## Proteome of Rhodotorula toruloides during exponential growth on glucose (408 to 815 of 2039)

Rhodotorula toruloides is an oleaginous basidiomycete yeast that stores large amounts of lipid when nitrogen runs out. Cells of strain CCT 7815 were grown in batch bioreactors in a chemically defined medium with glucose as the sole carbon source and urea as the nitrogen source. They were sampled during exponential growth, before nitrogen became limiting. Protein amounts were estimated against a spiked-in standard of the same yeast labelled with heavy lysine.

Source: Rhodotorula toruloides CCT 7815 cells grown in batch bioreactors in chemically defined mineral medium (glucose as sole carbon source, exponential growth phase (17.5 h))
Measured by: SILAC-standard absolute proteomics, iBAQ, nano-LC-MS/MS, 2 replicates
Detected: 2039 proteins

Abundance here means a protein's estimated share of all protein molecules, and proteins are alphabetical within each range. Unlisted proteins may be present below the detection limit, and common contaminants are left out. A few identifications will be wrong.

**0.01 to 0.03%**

| Gene | Description |
| --- | --- |
| ADI1 | 1,2-dihydroxy-3-keto-5-methylthiopentene dioxygenase |
| FEN1 | Flap endonuclease 1 |
| GET3 |  |
| LSM3 | U6 snRNA-associated Sm-like protein LSm3 |
| MEF1 | Elongation factor G, mitochondrial |
| PIM1 | Lon protease homolog, mitochondrial |
| RHTO_00025 | GOGAT, glutamate synthase |
| RHTO_00027 | T-complex protein 1 subunit gamma |
| RHTO_00109 | DnaJ family protein |
| RHTO_00127 | Cleavage stimulation factor subunit 2 |
| RHTO_00128 | Ribosome biogenesis regulatory protein |
| RHTO_00237 | Syntaxin 1B/2/3 |
| RHTO_00242 | Ribosomal protein L9 family protein |
| RHTO_00274 | Thiopurine S-methyltransferase |
| RHTO_00300 | Peroxisomal 3-ketoacyl-CoA thiolase |
| RHTO_00309 | Ubiquitin-conjugating enzyme E2 I |
| RHTO_00314 | S-phase kinase-associated protein 1 |
| RHTO_00319 | Serine/threonine-protein phosphatase |
| RHTO_00368 | Poly(RC)-binding protein 2/3/4 |
| RHTO_00373 | L-xylulose reductase |
| RHTO_00392 | MICOS complex subunit MIC60 |
| RHTO_00403 | CCCH finger DNA binding protein |
| RHTO_00463 | NAD(P)H-hydrate epimerase |
| RHTO_00498 | Thioredoxin family protein |
| RHTO_00582 | Histone chaperone domain CHZ domain protein |
| RHTO_00612 | Coatomer subunit beta |
| RHTO_00625 | Protein transport protein SEC24 |
| RHTO_00667 | Coatomer subunit alpha |
| RHTO_00673 | Glutamine synthetase |
| RHTO_00733 | Actin-binding, cofilin/tropomyosin type domain containing protein |
| RHTO_00747 | Allergen |
| RHTO_00759 | Guanylate kinase |
| RHTO_00856 | Sterol 24-C-methyltransferase |
| RHTO_00947 | U3 snoRNP-associated protein Rrp5 |
| RHTO_01050 | Phosphoribosylamine--glycine ligase / phosphoribosylformylglycinamidine cyclo-ligase |
| RHTO_01053 | Alpha-1,4 glucan phosphorylase |
| RHTO_01066 | Guanine nucleotide binding protein beta subunit 2 |
| RHTO_01067 | Uracil phosphoribosyltransferase |
| RHTO_01072 | 30S ribosomal protein s12 |
| RHTO_01086 | Splicing factor 3A subunit 2 |
| RHTO_01130 | CCR4-NOT transcription complex subunit 7/8 |
| RHTO_01157 | SNARE protein YKT6 |
| RHTO_01160 | NTP_transf_9 domain-containing protein |
| RHTO_01208 | Negative regulator of the PHO system, protein serine/threonine kinase |
| RHTO_01303 | PCI domain containing protein |
| RHTO_01440 | Glutamate decarboxylase |
| RHTO_01529 | Alpha,alpha-trehalose-phosphate synthase, glycosyltransferase family 20 protein |
| RHTO_01547 | Ca2+-binding actin-bundling protein |
| RHTO_01560 | Fumarate reductase flavoprotein subunit |
| RHTO_01562 | Phosphatase 2a inhibitor i2pp2a |
| RHTO_01597 | NADH dehydrogenase (Ubiquinone) Fe-S protein 1 |
| RHTO_01629 | L-iditol 2-dehydrogenase |
| RHTO_01686 | 5-methyltetrahydropteroyltriglutamate-homocysteine S-methyltransferase |
| RHTO_01709 | Aminomethyltransferase |
| RHTO_01735 | Cysteine desulfurase |
| RHTO_01754 | Pyruvate dehydrogenase X component |
| RHTO_01801 | Uncharacterized protein |
| RHTO_01805 | 60S ribosomal protein l3 |
| RHTO_01841 | Calcium calmodulin-dependent protein kinase |
| RHTO_01864 | Pre-mRNA-splicing factor SYF1 |
| RHTO_01922 | Alcohol dehydrogenase (NADP+) |
| RHTO_01947 | CTP synthase |
| RHTO_01970 | Xylitol dehydrogenase |
| RHTO_01981 | Histone H4 |
| RHTO_02004 | Acetyl-CoA carboxylase |
| RHTO_02032 | Fatty acid synthase subunit beta, fungi type |
| RHTO_02122 | Cystathionine beta-lyase |
| RHTO_02132 | Uncharacterized protein |
| RHTO_02139 | Fatty acid synthase subunit alpha, fungi type |
| RHTO_02150 | RAN protein binding protein |
| RHTO_02178 | 26S proteasome regulatory subunit N7 |
| RHTO_02179 | 26S proteasome non-atpase regulatory subunit 11 |
| RHTO_02265 | Protein of MTCP1 family |
| RHTO_02272 | 3-deoxy-7-phosphoheptulonate synthase |
| RHTO_02296 | 50S ribosomal protein l24 |
| RHTO_02305 | 3-hydroxy-3-methylglutaryl coenzyme A synthase |
| RHTO_02309 | Orotidine-5-phosphate decarboxylase |
| RHTO_02315 | Uncharacterized protein |
| RHTO_02331 | Leucyl aminopeptidase |
| RHTO_02374 | Mitogen-activated protein kinase |
| RHTO_02385 | Peroxiredoxin Q/BCP |
| RHTO_02389 | Phosphoribosylformylglycinamidine synthase |
| RHTO_02447 | V-type H+-transporting ATPase subunit D |
| RHTO_02468 | Uncharacterized protein |
| RHTO_02531 | Valyl-tRNA synthetase |
| RHTO_02573 | Peptidyl-prolyl cis-trans isomerase |
| RHTO_02581 | Histone H1/H5 |
| RHTO_02591 | Ribose-phosphate pyrophosphokinase |
| RHTO_02621 | Glucose-6-phosphate 1-epimerase |
| RHTO_02643 | Tyrosine--tRNA ligase |
| RHTO_02678 | Cytochrome c oxidase copper chaperone |
| RHTO_02744 | 50S ribosomal protein l3 |
| RHTO_02775 | Ribosomal protein L31, mitochondrial |
| RHTO_02877 | T-complex protein 1 subunit alpha |
| RHTO_02880 | VpsA protein |
| RHTO_02881 | T-complex protein 1 subunit delta |
| RHTO_02909 | Voltage-gated potassium channel beta-2 subunit |
| RHTO_02910 | Coiled-coil domain-containing protein 56 |
| RHTO_02934 | Eukaryotic translation initiation factor 3 subunit L |
| RHTO_02961 | Adenylyl cyclase-associated protein |
| RHTO_03020 | ATP-dependent RNA helicase, EIF4A3 |
| RHTO_03027 | Phosphoserine aminotransferase |
| RHTO_03038 | Replication protein A subunit |
| RHTO_03042 | Eukaryotic translation initiation factor 3 subunit 1 |
| RHTO_03045 | Phospholipase A-2-activating protein |
| RHTO_03047 | Fumarylacetoacetate hydrolase family protein |
| RHTO_03068 | Rsm24p |
| RHTO_03085 | 26S protease regulatory subunit S10B |
| RHTO_03087 | Ribonucloprotein |
| RHTO_03089 | GAF domain-like protein |
| RHTO_03104 | Glutathione reductase |
| RHTO_03121 | Cell division control protein Cdc10 |
| RHTO_03128 | Diaminohydroxyphosphoribosylamino-pyrimidine deaminase |
| RHTO_03144 | Activator of Hsp90 ATPase, N-terminal domain containing protein |
| RHTO_03169 | Uncharacterized protein |
| RHTO_03182 | Splicing factor 3B subunit 4 |
| RHTO_03294 | Cytochrome b-c1 complex subunit 7 |
| RHTO_03298 | Acetolactate synthase |
| RHTO_03327 | Oxysterol-binding protein |
| RHTO_03331 | Uricase |
| RHTO_03348 | 3-oxoacyl-[acyl-carrier protein] reductase |
| RHTO_03376 | DNA-binding protein |
| RHTO_03380 | Uncharacterized protein |
| RHTO_03472 | Coproporphyrinogen III oxidase |
| RHTO_03507 | Isocitrate lyase |
| RHTO_03558 | Proteophosphoglycan ppg4 |
| RHTO_03578 | Ras-related C3 botulinum toxin substrate 3 |
| RHTO_03603 | Peroxisomal biogenesis factor 11 |
| RHTO_03621 | Glutamyl-tRNA synthetase |
| RHTO_03633 | Coatomer subunit delta |
| RHTO_03731 | Mitochondrial 2-oxodicarboxylate carrier |
| RHTO_03733 | Importin subunit beta-1 |
| RHTO_03740 | 60S ribosomal protein |
| RHTO_03783 | Phosphatidyl-N-methylethanolamine N-methyltransferase |
| RHTO_03795 | Malic enzyme |
| RHTO_03892 | AGC/NDR protein kinase |
| RHTO_03919 | Actin-related protein 2 |
| RHTO_03970 | 50S ribosomal protein l22 |
| RHTO_04067 | Eukaryotic polypeptide chain release factor 3 |
| RHTO_04073 | GDP-L-fucose synthase |
| RHTO_04088 | Uncharacterized protein |
| RHTO_04100 | Mitochondrial ribosomal protein subunit L20-domain containing protein |
| RHTO_04157 | Tetratricopeptide repeat containing protein |
| RHTO_04178 | Nucleolar protein NOP58 |
| RHTO_04179 | Pre-mRNA-processing factor 19 |
| RHTO_04212 | NmrA family transcriptional regulator |
| RHTO_04226 | Actin cortical patch component Lsb4 |
| RHTO_04229 | 6,7-dimethyl-8-ribityllumazine synthase |
| RHTO_04246 | Short-chain dehydrogenase/reductase SDR family protein |
| RHTO_04258 | Vacuolar proton pump subunit B |
| RHTO_04281 | Translation initiation factor eIF-4B |
| RHTO_04328 | Ribose-phosphate pyrophosphokinase |
| RHTO_04334 | Respiratory chain complex I component |
| RHTO_04360 | Zinc finger, PHD-type protein |
| RHTO_04419 | Pyrroline-5-carboxylate reductase |
| RHTO_04425 | Aldehyde dehydrogenase, mitochondrial |
| RHTO_04436 | NADH-ubiquinone oxidoreductase 21 kDa subunit |
| RHTO_04481 | 30S ribosomal protein s10 |
| RHTO_04519 | Cell division control protein Cdc12 |
| RHTO_04549 | Translation initiation factor eIF-1 |
| RHTO_04563 | Mitochondrial outer membrane translocase receptor TOM70 |
| RHTO_04598 | Uncharacterized protein |
| RHTO_04624 | Mitoc_mL59 domain-containing protein |
| RHTO_04665 | 2-nitropropane dioxygenase |
| RHTO_04673 | Differentiation regulator, Nrd1 |
| RHTO_04683 | Proteasome subunit beta |
| RHTO_04703 | Carbamoyl-phosphate synthase large subunit |
| RHTO_04720 | Protein phosphatase 2 (Formerly 2A), regulatory subunit A |
| RHTO_04775 | Heat shock protein/chaperonin |
| RHTO_04781 | ThiJ/PfpI domain protein |
| RHTO_04819 | Phosphoribosylaminoimidazolecarboxamide formyltransferase / IMP cyclohydrolase |
| RHTO_04846 | Xanthine phosphoribosyltransferase |
| RHTO_04910 | Cytochrome c oxidase, subunit VIIa |
| RHTO_04912 | Mitochondrial genome maintenance MGM101 |
| RHTO_04924 | Eukaryotic translation initiation factor 2A |
| RHTO_04926 | Mitochondrial ribosomal protein subunit Rsm25 |
| RHTO_04933 | Thioredoxin-like fold domain protein |
| RHTO_04939 | Heat shock protein Hsp90 |
| RHTO_04947 | Yst0336-like domain protein |
| RHTO_04971 | Medium-chain-acyl-CoA dehydrogenase |
| RHTO_04994 | Glycoside Hydrolase Family 13 protein |
| RHTO_05007 | Mitochondrial carrier protein, succinate:fumarate antiporter |
| RHTO_05019 | Alpha/beta hydrolase |
| RHTO_05020 | Uncharacterized protein |
| RHTO_05087 | Ubiquitin-activating enzyme E1 |
| RHTO_05150 | Protein of carbonic anhydrase family |
| RHTO_05193 | NADH-ubiquinone oxidoreductase |
| RHTO_05198 | Peptidyl-prolyl cis-trans isomerase |
| RHTO_05219 | Monothiol glutaredoxin-5 |
| RHTO_05253 | Uncharacterized protein |
| RHTO_05283 | Small secreted protein, hesp-767 |
| RHTO_05286 | Mitochondrial import inner membrane translocase subunit TIM50 |
| RHTO_05318 | Homoaconitase, mitochondrial |
| RHTO_05338 | Pumilio RNA binding protein |
| RHTO_05399 | Uncharacterized protein |
| RHTO_05435 | Mitochondrial import inner membrane translocase subunit tim16 |
| RHTO_05520 | 3-hydroxyacyl-CoA dehyrogenase |
| RHTO_05627 | Peripilin-like protein |
| RHTO_05630 | Regulatory protein suaprga1 |
| RHTO_05661 | Macrofage activating glycoprotein |
| RHTO_05680 | Aldehyde dehydrogenase |
| RHTO_05685 | Proliferating cell nuclear antigen |
| RHTO_05715 | Protein arginine N-methyltransferase 1 |
| RHTO_05727 | Xaa-Pro dipeptidase |
| RHTO_05737 | Galactokinase |
| RHTO_05757 | Uncharacterized protein |
| RHTO_05769 | Phospholipase D |
| RHTO_05801 | Protein transport protein SEC23 |
| RHTO_05883 | T-complex protein 1 subunit eta |
| RHTO_05913 | RuvB-like helicase |
| RHTO_05983 | Myosin regulatory light chain cdc4 |
| RHTO_06008 | DNA-binding SAP domain containing protein |
| RHTO_06058 | PWWP domain contaning protein |
| RHTO_06113 | Cysteine synthase |
| RHTO_06117 | Trehalose 6-P phosphatase, glycosyltransferase family 20 protein |
| RHTO_06158 | Proteasome subunit beta |
| RHTO_06168 | Methionyl-tRNA synthetase |
| RHTO_06184 | Conjugated polyketone reductase C1 |
| RHTO_06199 | Ribosomal protein/NADH dehydrogenase domain-containing protein |
| RHTO_06202 | Taurine dioxygenase |
| RHTO_06224 | 26S protease regulatory subunit 8 |
| RHTO_06231 | NADH-cytochrome b5 reductase |
| RHTO_06239 | NADH dehydrogenase (Ubiquinone) flavoprotein 2 |
| RHTO_06342 | 54S ribosomal protein l16 |
| RHTO_06344 | Blue-light-inducible Bli-3 protein |
| RHTO_06386 | NADH-ubiquinone oxidoreductase |
| RHTO_06393 | Arp2/3 complex 34 kDa subunit |
| RHTO_06449 | Siderophore biosynthesis protein |
| RHTO_06458 | Endoplasmic reticulum protein |
| RHTO_06477 | Leucine-trna ligase |
| RHTO_06480 | Rhodocoxin reductase |
| RHTO_06481 | Casein kinase II subunit alpha |
| RHTO_06581 | Multifunctional beta-oxidation protein |
| RHTO_06589 | Cap binding protein |
| RHTO_06598 | Eukaryotic translation initiation factor 3 subunit K |
| RHTO_06622 | Single-stranded DNA binding protein |
| RHTO_06625 | Ribonucleoprotein |
| RHTO_06642 | FK506-binding protein |
| RHTO_06682 | RNA helicase |
| RHTO_06700 | Importin subunit alpha |
| RHTO_06701 | F-type H+-transporting ATPase subunit j |
| RHTO_06752 | Transcription factor (Snd1/p100) |
| RHTO_06757 | Hsp90 co-chaperone cdc37 |
| RHTO_06818 | Nucleolar protein 56 |
| RHTO_06848 | Actin-related protein Arp4p |
| RHTO_06850 | Iron-sulfur cluster assembly protein |
| RHTO_06875 | Glycogen synthase kinase 3 beta |
| RHTO_06898 | Proteasome subunit alpha type |
| RHTO_06913 | Electron-transferring-flavoprotein dehydrogenase |
| RHTO_06925 | Glycine dehydrogenase |
| RHTO_06933 | Sphingolipid C9-methyltransferase |
| RHTO_06981 | 50S ribosomal protein l19 |
| RHTO_07022 | Cytochrome c oxidase assembly protein |
| RHTO_07024 | Nascent polypeptide-associated complex subunit alpha |
| RHTO_07058 | Mitochondrial intermembrane space import and assembly protein |
| RHTO_07066 | Succinate dehydrogenase assembly factor 2, mitochondrial |
| RHTO_07119 | Stress responsive alpha beta barrel domain protein |
| RHTO_07171 | Short-chain dehydrogenase/reductase SDR family protein |
| RHTO_07185 | CBS and PB1 domain containing protein |
| RHTO_07240 | Histone deacetylase 1/2 |
| RHTO_07265 | Haloacid dehalogenase-like hydrolase domain containing protein |
| RHTO_07286 | Ribosome assembly factor mrt4 |
| RHTO_07374 | 30S ribosomal protein s13 |
| RHTO_07378 | Multifunctional fusion protein |
| RHTO_07436 | 20S proteasome subunit beta 6 |
| RHTO_07458 | 26S proteasome complex ubiquitin receptor, subunit Rpn13 |
| RHTO_07480 | Phosphoenolpyruvate carboxykinase (ATP) |
| RHTO_07607 | Protein serine/threonine phosphatase |
| RHTO_07620 | GDP-mannose 4,6-dehydratase |
| RHTO_07665 | Glycerol-3-phosphate dehydrogenase |
| RHTO_07695 | Hit-like protein involved in cell-cycle regulation |
| RHTO_07750 | ATP phosphoribosyltransferase |
| RHTO_07765 | Protein of Arf GTPase activating protein family |
| RHTO_07803 | Heat shock protein/chaperonin |
| RHTO_07901 | L-asparaginase |
| RHTO_07915 | Amino acid transmembrane transporter |
| RHTO_07920 | Regulator of chromosome condensation |
| RHTO_08022 | GrpE protein homolog |
| RHTO_08068 | Ras-related protein Rab-7A |
| RHTO_08102 | Ribosome maturation protein SDO1 |
| RHTO_08116 | TPR and SET domain containing protein |
| TIF34 | Eukaryotic translation initiation factor 3 subunit I |
| TIF35 | Eukaryotic translation initiation factor 3 subunit G |

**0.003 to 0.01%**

| Gene | Protein |
| --- | --- |
| COQ5 | 2-methoxy-6-polyprenyl-1,4-benzoquinol methylase, mitochondrial |
| RHTO_00004 | Ubiquitin-conjugating enzyme E2 M |
| RHTO_00008 | NIPSNAP family protein |
| RHTO_00011 | Phosphogluconate dehydrogenase (Decarboxylating) |
| RHTO_00058 | Long-chain acyl-CoA synthetase |
| RHTO_00066 | GMP synthase (Glutamine-hydrolysing) |
| RHTO_00199 | Peptide-methionine (S)-S-oxide reductase |
| RHTO_00202 | 4-aminobutyrate transaminase |
| RHTO_00234 | Lupus La protein |
| RHTO_00378 | Programmed cell death protein 5 |
| RHTO_00453 | Ribosomal biogenesis protein Gar2 |
| RHTO_00454 | Pre-mRNA splicing factor CWC2 |
| RHTO_00481 | Glutathione S-transferase domain containing protein |
| RHTO_00492 | RuvB-like helicase |
| RHTO_00543 | BolA family protein |
| RHTO_00566 | Alkaline phosphatase D |
| RHTO_00574 | Phosphatidylserine synthase |
| RHTO_00661 | Zinc alcohol dehydrogenase |
| RHTO_00664 | GTP binding protein |
| RHTO_00666 | DNA-directed RNA polymerases I, II, and III subunit RPABC5 |
| RHTO_00677 | Cell cycle arrest protein BUB3 |
| RHTO_00710 | Glutathione S-transferase |
| RHTO_00734 | 4-nitrophenylphosphatase |
| RHTO_00838 | Hydroxyacylglutathione hydrolase |
| RHTO_00841 | 4-nitrophenylphosphatase |
| RHTO_00987 | Chromatin remodelling complex ATPase chain ISW1 |
| RHTO_01039 | Mitochondrial ribosomal protein subunit L28 |
| RHTO_01057 | Pentafunctional AROM polypeptide |
| RHTO_01122 | ATP-binding cassette, sub-family F, member 2 |
| RHTO_01166 | Peroxisomal membrane protein Pmp47 |
| RHTO_01195 | mRNA binding post-transcriptional regulator (Csx1) |
| RHTO_01527 | 26S proteasome regulatory subunit RPN1 |
| RHTO_01543 | Uncharacterized protein |
| RHTO_01583 | DnaJ family protein |
| RHTO_01608 | Fungal specific transcription factor |
| RHTO_01739 | Stress-induced-phosphoprotein 1 |
| RHTO_01784 | 3-hydroxyisobutyrate dehydrogenase |
| RHTO_01843 | Proteasome endopeptidase complex |
| RHTO_01847 | Tubulin gamma chain |
| RHTO_01853 | Mitochondrial endonuclease |
| RHTO_01914 | Large subunit ribosomal protein L14 |
| RHTO_01927 | Exportin-1 |
| RHTO_01939 | RING-box protein 1 |
| RHTO_02062 | Succinate-semialdehyde dehydrogenase |
| RHTO_02077 | Imidazoleglycerol-phosphate dehydratase |
| RHTO_02087 | Splicing factor 3A subunit 1 |
| RHTO_02143 | Actin cortical patch component |
| RHTO_02209 | Glutathione S-transferase |
| RHTO_02257 | Adenylosuccinate synthetase |
| RHTO_02277 | Protein phosphatase PP2A regulatory subunit B |
| RHTO_02402 | cAMP-dependent protein kinase regulatory subunit |
| RHTO_02406 | CCR4-NOT transcription complex subunit 3 |
| RHTO_02590 | Farnesyl-diphosphate farnesyltransferase |
| RHTO_02600 | Nuclear polyadenylated RNA-binding protein Nab2 |
| RHTO_02671 | Arginyl-tRNA synthetase |
| RHTO_02886 | Cytochrome c oxidase assembly protein COX19 |
| RHTO_02926 | Coiled-coil domain containing |
| RHTO_02977 | Pre-mRNA-splicing factor RBM22/SLT11 |
| RHTO_02978 | Plasma membrane protein |
| RHTO_03046 | Fructose-1,6-bisphosphatase I |
| RHTO_03125 | 37S ribosomal protein |
| RHTO_03162 | Centromere microtubule binding protein cbf5 |
| RHTO_03322 | Protein of heat shock protein Hsp70 family |
| RHTO_03357 | B-cell receptor-associated protein 31 |
| RHTO_03423 | Ubiquitin-conjugating enzyme, E2 |
| RHTO_03490 | Uroporphyrinogen decarboxylase |
| RHTO_03548 | Coatomer subunit gamma |
| RHTO_03568 | Cytoskeleton assembly control protein Sla2 |
| RHTO_03604 | Protein transport protein SEC61 subunit gamma |
| RHTO_03653 | 3(2), 5-bisphosphate nucleotidase |
| RHTO_03712 | DUF89 domain protein |
| RHTO_03722 | Mitochondrial 40S ribosomal protein MRP2 |
| RHTO_04030 | Calmodulin |
| RHTO_04411 | Guanine nucleotide binding protein (G protein), alpha o polypeptide |
| RHTO_04574 | Dynein light chain |
| RHTO_04678 | ATP-dependent rna helicase dbp5 |
| RHTO_04690 | Dihydroorotase |
| RHTO_04721 | Small subunit ribosomal protein S2 |
| RHTO_04741 | ATP-dependent rna helicase ded1 |
| RHTO_04751 | Protein of integral membrane protein, Mpv17/PMP23 family |
| RHTO_04847 | Mitochondrial RNA splicing protein |
| RHTO_04951 | Translation initiation factor eIF-4F |
| RHTO_04965 | Translation machinery-associated protein 16 |
| RHTO_05016 | Microtubule-associated protein, RP/EB family |
| RHTO_05017 | AFG3 family protein |
| RHTO_05090 | Eukaryotic translation initiation factor 3 subunit CLU1/TIF31 |
| RHTO_05136 | Thiosulfate/3-mercaptopyruvate sulfurtransferase |
| RHTO_05138 | Isopentenyl-diphosphate delta-isomerase |
| RHTO_05149 | Adenine phosphoribosyltransferase |
| RHTO_05192 | Protein of heat shock protein DnaJ family |
| RHTO_05241 | Uncharacterized protein |
| RHTO_05640 | Inositol-1-monophosphatase |
| RHTO_05705 | Dynamin GTPase |
| RHTO_05759 | Uncharacterized protein |
| RHTO_05797 | Acyl-CoA dehydrogenase |
| RHTO_05812 | DNA polymerase epsilon subunit 3 |
| RHTO_05912 | Inosine-5-monophosphate dehydrogenase |
| RHTO_06018 | Sphinganine-1-phosphate aldolase |
| RHTO_06022 | ATP-binding cassette, sub-family E, member 1 |
| RHTO_06137 | SCP160 protein |
| RHTO_06171 | Tyrosine--tRNA ligase |
| RHTO_06322 | Apoptosis related protein |
| RHTO_06326 | Ornithine carbamoyltransferase |
| RHTO_06445 | Ribonucleoside-diphosphate reductase |
| RHTO_06504 | Beta-lactamase-like protein |
| RHTO_06536 | Coatomer subunit beta |
| RHTO_06550 | BSD domain protein |
| RHTO_06614 | Clathrin heavy chain |
| RHTO_06633 | Ribosomal large subunit assembly and maintenance-related protein |
| RHTO_06718 | 1-acyl-sn-glycerol-3-phosphate acyltransferase |
| RHTO_06779 | Kelch repeat containing protein |
| RHTO_06854 | Superoxide dismutase, Fe-Mn family |
| RHTO_07067 | Protein of co-chaperone Hsc20 family |
| RHTO_07121 | Uncharacterized protein |
| RHTO_07244 | Mitochondrial small subunit ribosomal protein S28 |
| RHTO_07303 | U2 small nuclear ribonucleoprotein A |
| RHTO_07345 | Citrate synthase |
| RHTO_07354 | Translation initiation factor eIF-2 alpha subunit |
| RHTO_07402 | WASH complex, F-actin capping protein, alpha subunit |
| RHTO_07625 | mRNA stability protein |
| RHTO_07729 | Ribonucloprotein |
| RHTO_07731 | Benzodiazepine receptor family protein |
| RHTO_07761 | Vesicular-fusion protein Sec17 |
| RHTO_07766 | Golgi to Endosome transporter |
| RHTO_07984 | Pyridoxine kinase |